## Macaca mulatta ATP6V1B2 Vacuolar proton pump subunit B

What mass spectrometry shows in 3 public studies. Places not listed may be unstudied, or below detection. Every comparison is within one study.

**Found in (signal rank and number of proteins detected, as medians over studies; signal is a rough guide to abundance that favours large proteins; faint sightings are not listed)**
- supramarginal gyrus | no. 110 of 6200 (1 study)
- superior temporal gyrus | no. 120 of 6000 (1 study)
- frontal pole | no. 120 of 6000 (1 study)
- hypothalamus | no. 130 of 6100 (1 study)
- hippocampus | no. 130 of 5800 (1 study)
- kidney | no. 220 of 5900 (1 study)
- entorhinal cortex | no. 130 of 1300 (1 study)
- primary visual cortex | no. 160 of 1200 (1 study)
- pituitary gland | no. 430 of 7200 (1 study)
- dorsolateral prefrontal cortex | no. 180 of 1100 (1 study)
- adrenal gland | no. 740 of 7100 (1 study)
- spleen | no. 740 of 6400 (1 study)
- lung | no. 750 of 6200 (1 study)
- cecum | no. 840 of 6500 (1 study)
- thymus | no. 940 of 6800 (1 study)
- duodenum | no. 1100 of 5900 (1 study)
- pancreas | no. 1000 of 5300 (1 study)
- ovary | no. 1000 of 4400 (1 study)
- ileocecum | no. 1200 of 5300 (1 study)
- stomach | no. 1300 of 6600 (1 study)
- carotid artery | no. 1100 of 4500 (1 study)
- skin of back | no. 1200 of 5300 (1 study)
- facial skin | no. 1000 of 3400 (1 study)
- aortic arch | no. 1300 of 4800 (1 study)
- uterus | no. 1400 of 4800 (1 study)
- femoral vein | no. 1200 of 3300 (1 study)
- thyroid gland | no. 1500 of 5000 (1 study)
- liver | no. 1700 of 4900 (1 study)
- fallopian tube | no. 1900 of 6400 (1 study)
- femoral artery | no. 1600 of 3500 (1 study)
- heart | no. 1800 of 3300 (1 study)

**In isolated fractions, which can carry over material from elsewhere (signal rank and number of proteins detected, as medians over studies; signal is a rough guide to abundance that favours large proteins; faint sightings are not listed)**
- prefrontal cortex, heat-stable fraction | no. 310 of 1200 (1 study)